== SKP1, S-phase kinase-associated protein 1 in Canis lupus ==

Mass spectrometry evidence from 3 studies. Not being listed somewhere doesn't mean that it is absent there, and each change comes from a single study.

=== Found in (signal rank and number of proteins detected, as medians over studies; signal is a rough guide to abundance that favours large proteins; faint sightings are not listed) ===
* endothelial colony-forming cells | no. 740 of 7200 (1 study)
* SI-6 cells (Canis lupus familiaris with Influenza A virus) | no. 550 of 1300 (1 study)
* MDCK cells (Canis lupus familiaris with Influenza A virus) | no. 580 of 1300 (1 study)
* cerebrospinal fluid | no. 690 of 1000 (1 study)